## Schizosaccharomyces pombe SPAC29E6.06c Probable cysteine--tRNA ligase [Q09860]

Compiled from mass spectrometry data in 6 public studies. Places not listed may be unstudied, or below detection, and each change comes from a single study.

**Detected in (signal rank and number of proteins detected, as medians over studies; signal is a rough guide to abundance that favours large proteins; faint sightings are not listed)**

* cultured cells	#530 of 1800 (4 studies, 340 to 660)

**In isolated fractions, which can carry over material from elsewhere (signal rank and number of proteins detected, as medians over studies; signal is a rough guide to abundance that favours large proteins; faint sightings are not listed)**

* cultured cells, culture medium	#480 of 2800 (1 study)

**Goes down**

* phosphate-free medium for 8 h vs before starvation, in Schizosaccharomyces pombe whole-cell lysates: 1.5-fold
* phosphate-free medium for 12 h vs before starvation, in Schizosaccharomyces pombe whole-cell lysates: 1.6-fold
* phosphate-free medium for 24 h vs before starvation, in Schizosaccharomyces pombe whole-cell lysates: 2-fold